Title: PA0329 (UPF0339 protein PA0329) in Pseudomonas aeruginosa

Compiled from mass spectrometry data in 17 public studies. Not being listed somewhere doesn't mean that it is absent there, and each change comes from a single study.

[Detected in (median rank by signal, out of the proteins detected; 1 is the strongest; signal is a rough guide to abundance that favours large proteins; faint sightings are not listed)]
cultured cells (Pseudomonas aeruginosa with Pseudomonas phage WCHPA-P1): rank 460 of 3400 (1 study)
cultured cells: rank 520 of 2800 (11 studies, middle half 350 to 1000)
cultured cells (Pseudomonas aeruginosa with Pseudomonas phage phiKZ): rank 1300 of 3000 (2 studies, 1200 to 1300)

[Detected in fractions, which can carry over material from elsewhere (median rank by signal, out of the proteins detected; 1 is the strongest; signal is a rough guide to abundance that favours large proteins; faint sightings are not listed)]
cultured cells, membranes: rank 140 of 3600 (1 study)
cultured cells, cell surface: rank 130 of 930 (1 study)
cultured cells, soluble fraction: rank 290 of 2200 (1 study)

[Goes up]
Pseudomonas aeruginosa clinical isolate LESB58 grown in cation-adjusted Mueller-Hinton broth; hydrogen peroxide (2 h) vs untreated 2 h control: 1.8× (n=4)
Pseudomonas aeruginosa PAO1 cells; 10 µM D3 vs DMSO: 2.1× (n=4)

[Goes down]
Pseudomonas aeruginosa cultured in LB medium to early stationary phase; oxaborole-resistant mutant 11 vs wild type: 1.6× (n=4)

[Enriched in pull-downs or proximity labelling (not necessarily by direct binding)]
probe-labelled, biotin-enriched proteins from Pseudomonas aeruginosa PAO1 cells; heme probe IW02 vs DMSO: 2.5× (n=4)